## Grk2 (Beta-adrenergic receptor kinase 1) in Rattus norvegicus

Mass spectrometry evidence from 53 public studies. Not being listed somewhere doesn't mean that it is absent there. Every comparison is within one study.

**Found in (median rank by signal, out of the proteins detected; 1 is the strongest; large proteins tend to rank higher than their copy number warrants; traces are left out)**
  cerebellum molecular layer — no. 710 of 5100 (1 study)
  frontal cortex — no. 1100 of 5800 (2 studies, 350 to 1800)
  medial amygdala — no. 1000 of 4500 (1 study)
  cerebellar white matter — no. 1200 of 4900 (1 study)
  spleen — no. 1100 of 2600 (1 study)
  INS-1E cells — no. 1800 of 6300 (2 studies, 1300 to 2200)
  INS-1 832/13 cells — no. 1300 of 3200 (1 study)
  skeletal muscle — no. 940 of 1700 (1 study)
  lateral septum — no. 1400 of 3800 (1 study)
  cortical neurons — no. 1600 of 4700 (1 study)
  prostate — no. 1500 of 3900 (1 study)
  thymus — no. 1500 of 3800 (1 study)
  cerebral cortex — no. 1500 of 3900 (1 study)
  hippocampus — no. 1600 of 4600 (8 studies, middle half 1200 to 1800)
  nucleus accumbens — no. 1900 of 5900 (2 studies, 1000 to 2800)
  neocortex — no. 1500 of 3300 (1 study)
  brain — no. 1500 of 3000 (8 studies, middle half 1200 to 1600)
  NR8383 cells — no. 2200 of 6000 (1 study)
  trigeminal ganglion — no. 1900 of 4800 (1 study)
  medial prefrontal cortex — no. 1900 of 4500 (1 study)
  heart primordium — no. 2500 of 7200 (1 study)
  INS-1 cells — no. 2100 of 5000 (1 study)
  neurointermediate lobe of pituitary — no. 2600 of 7400 (2 studies, 2000 to 3200)
  primitive heart tube — no. 2600 of 7100 (1 study)
  PC12 cells — no. 1700 of 2900 (2 studies, 1100 to 2400)
  lung — no. 2900 of 7600 (2 studies, 2700 to 3100)
  oligodendrocyte precursor cells — no. 1900 of 3400 (1 study)
  spinal cord — no. 2700 of 5500 (4 studies, 900 to 3500)
  cultured neuronal cells — no. 2900 of 6300 (1 study)
  astrocytes — no. 2500 of 3700 (1 study)
  kidney — no. 3800 of 7600 (2 studies, 2800 to 4700)
  liver — no. 3400 of 5900 (2 studies, 2100 to 4600)
  heart — no. 3600 of 6500 (2 studies, 3400 to 3700)

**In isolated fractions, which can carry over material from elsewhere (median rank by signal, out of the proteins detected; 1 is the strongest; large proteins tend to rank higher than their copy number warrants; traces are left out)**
  brain, synaptic vesicles — no. 580 of 3200 (1 study)
  INS-1E cells, cytoplasm — no. 1300 of 6800 (1 study)
  frontal cortex, synaptosomes — no. 1600 of 6700 (1 study)

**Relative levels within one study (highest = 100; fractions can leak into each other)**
  brain 100, skeletal muscle 84, spleen 61, lung 20, down to testis 6
  fractions of INS-1E cells: cytoplasm 100, whole 48, membranes 13, nucleus 6

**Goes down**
  angiotumoroid (tumor cells plus microvascular fragments) vs tumor cell spheroid [angiotumoroids of primary rat breast tumor cells co-cultured with adipose-derived microvascular fragments in low-attachment culture vs spheroids of primary rat breast tumor cells grown in low-attachment culture]: 2.5× (n=4)
  Torin1 vs untreated, wild type [rat RCS chondrosarcoma cells]: 1.7× (n=4)
  Torin1 vs untreated, Fam134a knockout [rat RCS chondrosarcoma cells]: 1.7× (n=4)

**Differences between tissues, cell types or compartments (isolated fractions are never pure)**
  synaptic vesicle fraction vs synaptosome fraction [Rattus norvegicus brain]: 1.8× higher (n=3)
  cytoplasm vs total lysate [Rattus norvegicus INS-1E cells]: 1.7× higher (n=3)
  membrane fraction vs total lysate [Rattus norvegicus INS-1E cells]: 4.6× lower (n=3)
  nucleus vs total lysate [Rattus norvegicus INS-1E cells]: 7.8× lower (n=3)
  liver vs brain [Rattus norvegicus]: 7.6× lower (n=8, technical repeats)
  skeletal muscle vs heart [Rattus norvegicus]: 3.1× higher (n=8, technical repeats)